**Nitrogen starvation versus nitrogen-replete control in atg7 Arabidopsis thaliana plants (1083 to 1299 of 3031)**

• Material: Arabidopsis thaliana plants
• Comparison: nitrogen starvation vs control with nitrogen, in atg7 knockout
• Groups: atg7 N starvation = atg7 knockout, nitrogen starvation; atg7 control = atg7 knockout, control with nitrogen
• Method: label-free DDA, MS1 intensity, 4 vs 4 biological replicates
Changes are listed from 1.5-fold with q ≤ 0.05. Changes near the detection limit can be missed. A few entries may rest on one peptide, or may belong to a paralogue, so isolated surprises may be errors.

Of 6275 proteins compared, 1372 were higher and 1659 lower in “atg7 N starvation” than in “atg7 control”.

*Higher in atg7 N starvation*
• At4g29700 – Uncharacterized protein  2.7x, 4/4 agree, q=6e-06
• At1g64710 – Alcohol dehydrogenase-like 4  2.7x, 4/4 agree, q=3e-07
• AGD2 – Probable aldo-keto reductase 2  2.7x, 4/4 agree, q=5e-06
• TTM2 – Inorganic pyrophosphatase TTM2  2.7x, 4/4 agree, q=0.0002
• OS9 – Protein OS-9 homolog  2.7x, 4/4 agree, q=3e-05
• At3g46280 – Uncharacterized protein At3g46280  2.7x, 4/4 agree, q=2e-05
• LEA7 – Late embryogenesis abundant protein 7  2.7x, 4/4 agree, q=6e-05
• At5g02670 – Uncharacterized protein  2.7x, 4/4 agree, q=0.05
• ALEU – Thiol protease aleurain  2.6x, 4/4 agree, q=4e-08
• CDA1 – Cytidine deaminase 1  2.6x, 4/4 agree, q=6e-08
• At5g20550 – (thale cress) hypothetical protein  2.6x, 4/4 agree, q=0.0005
• FMOGS-OX5 – Flavin-containing monooxygenase FMO GS-OX5  2.6x, 4/4 agree, q=0.002
• NUDT7 – Nudix hydrolase 7  2.6x, 4/4 agree, q=6e-07
• GLN1-2 – Glutamine synthetase cytosolic isozyme 1-2  2.6x, 4/4 agree, q=7e-08
• CYP89A9 – Cytochrome P450 89A9  2.6x, 4/4 agree, q=6e-05
• GAT1 – Thioredoxin M3, chloroplastic  2.6x, 4/4 agree, q=2e-06
• LYM2 – LysM domain-containing GPI-anchored protein 2  2.6x, 4/4 agree, q=1e-06
• At1g28660 – GDSL esterase/lipase At1g28660  2.6x, 4/4 agree, q=3e-06
• THIM – Hydroxyethylthiazole kinase  2.6x, 4/4 agree, q=0.003
• RABB1C – Ras-related protein RABB1c  2.6x, 4/4 agree, q=1e-06
• At3g59800 – Uncharacterized protein At3g59800  2.6x, 4/4 agree, q=0.002
• At4g24130 – (thale cress) hypothetical protein  2.6x, 4/4 agree, q=3e-06
• TPR3 – Topless-related protein 3  2.6x, 4/4 agree, q=6e-05
• At3g59630 – 2-(3-amino-3-carboxypropyl)histidine synthase subunit 2  2.6x, 4/4 agree, q=2e-05
• PEP7 – Elicitor peptide 7  2.6x, 4/4 agree, q=1e-05
• ASPG1 – Protein ASPARTIC PROTEASE IN GUARD CELL 1  2.6x, 4/4 agree, q=0.0001
• CK1 – Probable choline kinase 1  2.6x, 4/4 agree, q=7e-05
• TPS25 – Terpenoid synthase 25  2.6x, 4/4 agree, q=0.001
• ATG4B – Cysteine protease ATG4b  2.6x, 4/4 agree, q=0.0001
• AT3G61990.1 – O-MTase family 3 protein  2.6x, 4/4 agree, q=1e-05
• SUS4 – Sucrose synthase 4  2.6x, 4/4 agree, q=0.0002
• At2g40800 – AtTim21-like 1  2.6x, 4/4 agree, q=2e-05
• At4g00585 – Transmembrane protein  2.5x, 4/4 agree, q=0.02
• 4CL2 – 4-coumarate--CoA ligase 2  2.5x, 4/4 agree, q=1e-06
• TYRAAT1 – Arogenate dehydrogenase 1, chloroplastic  2.5x, 4/4 agree, q=0.001
• At3g48140 – (thale cress) hypothetical protein  2.5x, 4/4 agree, q=0.001
• PAP1 – Probable plastid-lipid-associated protein 1, chloroplastic  2.5x, 4/4 agree, q=8e-05
• At4g15610 – CASP-like protein 1D1  2.5x, 4/4 agree, q=1e-05
• PPA2 – Soluble inorganic pyrophosphatase 2  2.5x, 4/4 agree, q=4e-07
• AT3G56990.1 – embryo sac development arrest 7  2.5x, 4/4 agree, q=0.007
• UGT73B3 – UDP-glycosyltransferase 73B3  2.5x, 4/4 agree, q=0.0002
• NPC3 – Non-specific phospholipase C3  2.5x, 4/4 agree, q=0.0004
• STR2 – Thiosulfate/3-mercaptopyruvate sulfurtransferase 2  2.5x, 4/4 agree, q=1e-06
• At3g05190 – Branched-chain-amino-acid aminotransferase-like protein 1  2.5x, 4/4 agree, q=0.0003
• PUX13 – Plant UBX domain-containing protein 13  2.5x, 4/4 agree, q=0.0002
• ENODL9 – Early nodulin-like protein 9  2.5x, 4/4 agree, q=0.006
• GRXC1 – Glutaredoxin-C1  2.5x, 4/4 agree, q=0.02
• TIL – Temperature-induced lipocalin-1  2.5x, 4/4 agree, q=2e-06
• ATG18H – Autophagy-related protein 18h  2.5x, 4/4 agree, q=0.009
• At1g06550 – 3-hydroxyisobutyryl-CoA hydrolase-like protein 5  2.5x, 4/4 agree, q=1e-07
• PAP9 – Probable plastid-lipid-associated protein 9, chloroplastic  2.5x, 4/4 agree, q=5e-06
• PER30 – Peroxidase 30  2.5x, 4/4 agree, q=0.006
• At2g21620 – RESPONSIVE TO DESICCATION 2  2.5x, 4/4 agree, q=4e-07
• JAL10 – Jacalin-related lectin 10  2.5x, 4/4 agree, q=5e-06
• TET8 – Tetraspanin-8  2.5x, 4/4 agree, q=2e-06
• GASA7 – Gibberellin-regulated protein 7  2.5x, 4/4 agree, q=0.003
• AT5G48240.3  2.5x, 4/4 agree, q=0.002
• HCS1 – Biotin--protein ligase 1, chloroplastic  2.5x, 4/4 agree, q=0.02
• CYCLASE1 – Cyclase-like protein 1  2.5x, 4/4 agree, q=2e-07
• At1g06620 – 1-aminocyclopropane-1-carboxylate oxidase homolog 1  2.5x, 4/4 agree, q=5e-07
• HGO – Homogentisate 1,2-dioxygenase  2.5x, 4/4 agree, q=7e-07
• PLDGAMMA1 – Phospholipase D gamma 1  2.5x, 4/4 agree, q=2e-06
• ADT5 – Arogenate dehydratase 5, chloroplastic  2.5x, 4/4 agree, q=5e-07
• PUX11 – Plant UBX domain-containing protein 11  2.4x, 4/4 agree, q=3e-06
• HIPP09 – Heavy metal-associated isoprenylated plant protein 9  2.4x, 4/4 agree, q=5e-06
• SCYL2B – SCY1-like protein 2 B  2.4x, 4/4 agree, q=0.0002
• DGK5 – Diacylglycerol kinase 5  2.4x, 4/4 agree, q=0.0004
• INVB – Probable alkaline/neutral invertase B  2.4x, 4/4 agree, q=5e-05
• CAF1-7 – Probable CCR4-associated factor 1 homolog 7  2.4x, 4/4 agree, q=4e-05
• BGLU18 – Beta-D-glucopyranosyl abscisate beta-glucosidase  2.4x, 4/4 agree, q=5e-05
• At1g71750 – Hypoxanthine-guanine phosphoribosyltransferase  2.4x, 4/4 agree, q=0.001
• At3g06035 – Uncharacterized GPI-anchored protein At3g06035  2.4x, 4/4 agree, q=5e-06
• At1g45150 – Alpha-1,6-mannosyl-glycoprotein 2-beta-N-acetylglucosaminyltransferase  2.4x, 4/4 agree, q=0.002
• At5g45210 – Disease resistance protein (TIR-NBS-LRR class) family  2.4x, 4/4 agree, q=0.0005
• PUX8 – Plant UBX domain-containing protein 8  2.4x, 4/4 agree, q=5e-05
• PUB41 – U-box domain-containing protein 41  2.4x, 4/4 agree, q=7e-05
• SPS1 – Sucrose-phosphate synthase 1  2.4x, 4/4 agree, q=2e-06
• At1g47380 – Probable protein phosphatase 2C 12  2.4x, 4/4 agree, q=0.001
• VIP1 – Inositol hexakisphosphate and diphosphoinositol-pentakisphosphate kinase VIP1  2.4x, 4/4 agree, q=9e-08
• MDAR2 – Monodehydroascorbate reductase 2  2.4x, 4/4 agree, q=6e-08
• AT2G40316.1  2.4x, 4/4 agree, q=7e-06
• AVPL2 – Pyrophosphate-energized membrane proton pump 3  2.4x, 4/4 agree, q=0.0009
• MAG2 – RINT1-like protein MAG2  2.4x, 4/4 agree, q=0.003
• TKL-2 – Transketolase-2, chloroplastic  2.4x, 4/4 agree, q=2e-07
• AIG2B – Protein AIG2 B  2.4x, 4/4 agree, q=3e-07
• At5g10830 – (thale cress) hypothetical protein  2.4x, 4/4 agree, q=2e-07
• DOX1 – Alpha-dioxygenase 1  2.4x, 4/4 agree, q=9e-06
• FKBP42 – Peptidyl-prolyl cis-trans isomerase FKBP42  2.4x, 4/4 agree, q=0.04
• At5g66910 – Probable disease resistance protein At5g66910  2.4x, 4/4 agree, q=0.0004
• SNAP33 – SNAP25 homologous protein SNAP33  2.4x, 4/4 agree, q=0.001
• At5g18200 – ADP-glucose phosphorylase  2.4x, 4/4 agree, q=0.0002
• PAO – Pheophorbide a oxygenase, chloroplastic  2.4x, 4/4 agree, q=0.0003
• PYD1 – Dihydropyrimidine dehydrogenase (NADP(+)), chloroplastic  2.4x, 4/4 agree, q=2e-07
• ERD7 – Protein EARLY-RESPONSIVE TO DEHYDRATION 7, chloroplastic  2.4x, 4/4 agree, q=1e-05
• C50 – Chaperone protein dnaJ 50  2.4x, 4/4 agree, q=0.0007
• ACO4 – 1-aminocyclopropane-1-carboxylate oxidase 4  2.4x, 4/4 agree, q=7e-07
• At2g47710 – Adenine nucleotide alpha hydrolases-like superfamily protein  2.4x, 4/4 agree, q=0.0003
• At4g21580 – Enoyl reductase (ER) domain-containing protein  2.4x, 4/4 agree, q=9e-08
• PYD2 – Dihydropyrimidinase  2.4x, 4/4 agree, q=5e-07
• THA1 – Low-specificity L-threonine aldolase 1  2.3x, 4/4 agree, q=0.004
• At1g22440 – Alcohol dehydrogenase-like 2  2.3x, 4/4 agree, q=4e-06
• GLU2 – Ferredoxin-dependent glutamate synthase 2, chloroplastic  2.3x, 4/4 agree, q=6e-08
• OEP161 – Outer envelope pore protein 16-1, chloroplastic  2.3x, 4/4 agree, q=2e-05
• At3g51660 – MIF/D-DT-like 3  2.3x, 4/4 agree, q=8e-06
• GSTU25 – Glutathione S-transferase U25  2.3x, 4/4 agree, q=2e-06
• HSP70-2 – Heat shock 70 kDa protein 2  2.3x, 4/4 agree, q=3e-06
• VIPP1 – Membrane-associated protein VIPP1, chloroplastic  2.3x, 4/4 agree, q=9e-05
• GLX2-4 – Probable hydroxyacylglutathione hydrolase 2, chloroplastic  2.3x, 4/4 agree, q=2e-06

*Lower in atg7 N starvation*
• VPS15 – Serine/threonine-protein kinase VPS15  4.4x, 4/4 agree, q=4e-05
• AT5G01400.1 – ENHANCED SILENCING PHENOTYPE 4  4.4x, 4/4 agree, q=0.007
• FBA1 – Fructose-bisphosphate aldolase 1, chloroplastic  4.4x, 4/4 agree, q=3e-08
• PYL2 – Abscisic acid receptor PYL2  4.4x, 4/4 agree, q=6e-07
• At1g14710 – (thale cress) hypothetical protein  4.3x, 4/4 agree, q=2e-07
• FIB1 – rRNA 2'-O-methyltransferase fibrillarin 1  4.3x, 4/4 agree, q=1e-05
• HEI10 – E3 ubiquitin-protein ligase CCNB1IP1 homolog  4.3x, 4/4 agree, q=3e-06
• PLGG1 – Plastidal glycolate/glycerate translocator 1, chloroplastic  4.3x, 4/4 agree, q=0.002
• STR11 – Rhodanese-like domain-containing protein 11, chloroplastic  4.3x, 4/4 agree, q=0.0006
• CSP41A – Chloroplast stem-loop binding protein of 41 kDa a, chloroplastic  4.3x, 4/4 agree, q=1e-08
• BGAL4 – Beta-galactosidase 4  4.3x, 4/4 agree, q=7e-07
• TRE1 – Trehalase  4.3x, 4/4 agree, q=1e-05
• PME3 – Pectinesterase/pectinesterase inhibitor 3  4.3x, 4/4 agree, q=1e-07
• RPL10 – Large ribosomal subunit protein uL10c  4.3x, 4/4 agree, q=8e-08
• rpl2-A – Large ribosomal subunit protein uL2cz/uL2cy  4.3x, 4/4 agree, q=2e-07
• NIR1 – Ferredoxin--nitrite reductase, chloroplastic  4.3x, 4/4 agree, q=4e-08
• SF1 – Splicing factor-like protein 1  4.3x, 4/4 agree, q=0.0009
• At1g76870 – (thale cress) hypothetical protein  4.3x, 3/3 agree, q=0.008
• CKL8 – Casein kinase 1-like protein 8  4.2x, 4/4 agree, q=0.001
• RPL15 – Large ribosomal subunit protein uL15c  4.2x, 4/4 agree, q=2e-07
• ASN2 – Asparagine synthetase [glutamine-hydrolyzing] 2  4.2x, 4/4 agree, q=6e-09
• RH50 – DEAD-box ATP-dependent RNA helicase 50  4.2x, 4/4 agree, q=3e-07
• ATTI4 – Defensin-like protein 196  4.2x, 4/4 agree, q=6e-05
• CKL7 – Casein kinase 1-like protein 7  4.2x, 2/2 agree, q=0.007
• HDT4 – Histone deacetylase HDT4  4.2x, 4/4 agree, q=7e-07
• At3g20820 – Leucine-rich repeat-containing N-terminal plant-type domain-containing protein  4.2x, 4/4 agree, q=2e-06
• PSBT – Photosystem II 5 kDa protein, chloroplastic  4.2x, 4/4 agree, q=7e-06
• PIP2-6 – Probable aquaporin PIP2-6  4.1x, 4/4 agree, q=5e-07
• PES – Pescadillo homolog  4.1x, 3/3 agree, q=0.002
• At1g74770 – Zinc finger protein BRUTUS-like At1g74770  4.1x, 4/4 agree, q=3e-06
• At5g04440 – (thale cress) hypothetical protein  4.1x, 4/4 agree, q=0.0002
• VPS41 – Vacuolar protein sorting-associated protein 41 homolog  4.1x, 4/4 agree, q=0.0008
• At4g25300 – SRG1-like protein  4.1x, 4/4 agree, q=0.0009
• PPD2 – PsbP domain-containing protein 2, chloroplastic  4.1x, 4/4 agree, q=0.0008
• RFC1 – Replication factor C subunit 1  4.1x, 4/4 agree, q=7e-05
• STA1 – Protein STABILIZED1  4.1x, 4/4 agree, q=0.01
• At3g54400 – Peptidase A1 domain-containing protein  4.1x, 4/4 agree, q=9e-08
• At5g14910 – AT5g14910/F2G14_30  4.1x, 4/4 agree, q=1e-06
• At1g28400 – F3M18.16  4.1x, 4/4 agree, q=4e-06
• rps4 – Small ribosomal subunit protein uS4c  4.1x, 4/4 agree, q=2e-07
• At5g23920 – DUF7733 domain-containing protein  4.1x, 4/4 agree, q=0.0001
• MAP1B – Methionine aminopeptidase 1B, chloroplastic  4.1x, 4/4 agree, q=3e-05
• GUN4 – Tetrapyrrole-binding protein, chloroplastic  4.1x, 4/4 agree, q=1e-06
• SQD1 – UDP-sulfoquinovose synthase, chloroplastic  4.1x, 4/4 agree, q=2e-07
• At4g32610 – Copper ion binding protein  4.1x, 4/4 agree, q=0.0004
• CFIS2 – Pre-mRNA cleavage factor Im 25 kDa subunit 2  4x, 4/4 agree, q=0.0002
• CLMP1 – Protein CLMP1  4x, 4/4 agree, q=2e-07
• At3g55240 – Uncharacterized protein At3g55240  4x, 4/4 agree, q=4e-07
• At5g46070 – GUANYLATE-BINDING PROTEIN-LIKE 3  4x, 4/4 agree, q=0.0002
• At5g13200 – GEM-like protein 5  4x, 4/4 agree, q=2e-07
• NIFU1 – NifU-like protein 1, chloroplastic  4x, 4/4 agree, q=8e-05
• At5g38640 – Translation initiation factor eIF2B subunit delta  4x, 3/3 agree, q=0.005
• SKL2 – Probable inactive shikimate kinase like 2, chloroplastic  4x, 4/4 agree, q=1e-05
• At5g22620 – Probable 2-carboxy-D-arabinitol-1-phosphatase  4x, 4/4 agree, q=2e-05
• LSMT-L – [Fructose-bisphosphate aldolase]-lysine N-methyltransferase, chloroplastic  4x, 4/4 agree, q=3e-06
• ATS1 – Glycerol-3-phosphate acyltransferase, chloroplastic  4x, 4/4 agree, q=2e-07
• KEU – SNARE-interacting protein KEULE  3.9x, 4/4 agree, q=0.001
• AT5G62720.1  3.9x, 4/4 agree, q=1e-05
• CYP71B2 – Cytochrome P450 71B2  3.9x, 4/4 agree, q=2e-06
• atpA – ATP synthase subunit alpha, chloroplastic  3.9x, 4/4 agree, q=2e-07
• rpl14 – Large ribosomal subunit protein uL14c  3.9x, 4/4 agree, q=4e-07
• At3g48380 – Probable Ufm1-specific protease  3.9x, 4/4 agree, q=0.02
• At5g44600 – S-adenosyl-L-methionine-dependent methyltransferases superfamily protein  3.9x, 4/4 agree, q=0.04
• At2g03820 – Nonsense-Mediated mRNA Decay 3  3.9x, 4/4 agree, q=1e-06
• At2g30620 – Histone H1.2  3.9x, 4/4 agree, q=9e-08
• PNP1 – Polyribonucleotide nucleotidyltransferase 1, chloroplastic  3.9x, 4/4 agree, q=4e-08
• At5g08180 – H/ACA ribonucleoprotein complex subunit 2-like protein  3.9x, 4/4 agree, q=3e-06
• PER45 – Peroxidase 45  3.9x, 4/4 agree, q=5e-06
• RH37 – DEAD-box ATP-dependent RNA helicase 37  3.9x, 4/4 agree, q=1e-07
• HCF173 – Protein HIGH CHLOROPHYLL FLUORESCENCE PHENOTYPE 173, chloroplastic  3.9x, 4/4 agree, q=0.0001
• MORF2 – Multiple organellar RNA editing factor 2, chloroplastic  3.9x, 4/4 agree, q=7e-07
• At2g35410 – Putative chloroplast RNA binding protein  3.9x, 4/4 agree, q=3e-08
• At5g14600 – tRNA methyltransferase 61  3.8x, 4/4 agree, q=0.0002
• At2g20490 – H/ACA ribonucleoprotein complex subunit 3-like protein  3.8x, 4/4 agree, q=3e-05
• At3g03940 – Photoregulatory Protein Kinase 3, MUT9P-LIKE-KINASE 2, Arabidopsis EL1-like 3  3.8x, 4/4 agree, q=0.002
• At5g23390 – AT5g23390/T32G24_2  3.8x, 4/4 agree, q=4e-05
• ABCI8 – Iron-sulfur cluster assembly SufBD family protein ABCI8, chloroplastic  3.8x, 4/4 agree, q=3e-07
• RPL1 – Large ribosomal subunit protein uL1c  3.8x, 4/4 agree, q=4e-08
• SOT11 – Cytosolic sulfotransferase 11  3.8x, 3/3 agree, q=0.0001
• At3g47070 – Uncharacterized protein At3g47070  3.8x, 4/4 agree, q=3e-07
• ECH – Golgi apparatus membrane protein-like protein ECHIDNA  3.8x, 4/4 agree, q=8e-05
• At1g71500 – PhotoSystem B protein 33, Light-harvesting-like 8  3.8x, 4/4 agree, q=2e-05
• At5g43745 – Putative ion channel POLLUX-like 2  3.8x, 4/4 agree, q=2e-06
• CPEFG – Elongation factor G, chloroplastic  3.8x, 4/4 agree, q=1e-08
• At1g35420 – Carboxymethylenebutenolidase homolog  3.8x, 4/4 agree, q=1e-06
• CXE7 – Probable carboxylesterase 7  3.8x, 4/4 agree, q=0.0002
• DXR – 1-deoxy-D-xylulose 5-phosphate reductoisomerase, chloroplastic  3.8x, 4/4 agree, q=7e-08
• CRR41 – Protein CHLORORESPIRATORY REDUCTION 41, chloroplastic  3.7x, 4/4 agree, q=8e-06
• AT1G19740.1 – Lon domain-containing protein 1  3.7x, 4/4 agree, q=8e-07
• At5g11240 – Nuclear Glucose-responsive WD40 protein1, GLUCOSE HYPERSENSITIVE 40  3.7x, 4/4 agree, q=9e-05
• At4g29590 – S-adenosyl-L-methionine-dependent methyltransferases superfamily protein  3.7x, 4/4 agree, q=5e-06
• At3g61520 – Pentatricopeptide repeat-containing protein At3g61520, mitochondrial  3.7x, 4/4 agree, q=0.004
• At5g11420 – BIIDXI-like protein At5g11420  3.7x, 4/4 agree, q=8e-05
• SUC2 – Sucrose transport protein SUC2  3.7x, 4/4 agree, q=0.03
• TMK4 – Receptor-like kinase TMK4  3.7x, 4/4 agree, q=0.02
• NOP5-2 – Probable nucleolar protein 5-2  3.7x, 4/4 agree, q=4e-07
• CAM7 – Calmodulin-7  3.7x, 4/4 agree, q=8e-05
• DRG3 – Developmentally-regulated G-protein 3  3.7x, 4/4 agree, q=2e-06
• KCS9 – 3-ketoacyl-CoA synthase 9  3.7x, 4/4 agree, q=7e-05
• TOL5 – TOM1-like protein 5  3.7x, 2/2 agree, q=0.0008
• OEP64 – Outer envelope protein 64, chloroplastic  3.7x, 4/4 agree, q=1e-05
• EMB1796 – Pentatricopeptide repeat-containing protein At3g49240, mitochondrial  3.7x, 4/4 agree, q=3e-07
• AOR – NADPH-dependent alkenal/one oxidoreductase, chloroplastic  3.7x, 4/4 agree, q=3e-07
• RBOHJ – Putative respiratory burst oxidase homolog protein J  3.7x, 4/4 agree, q=2e-06
• CFM3B – CRM-domain containing factor CFM3B, chloroplastic  3.7x, 3/3 agree, q=0.0001
• At4g30990 – ARM repeat superfamily protein  3.7x, 2/2 agree, q=0.02
• At1g72340 – Translation initiation factor eIF2B subunit alpha  3.6x, 4/4 agree, q=1e-06
• At1g17220 – Translation initiation factor IF-2, chloroplastic  3.6x, 4/4 agree, q=5e-08
• HSP90-5 – Heat shock protein 90-5, chloroplastic  3.6x, 4/4 agree, q=7e-09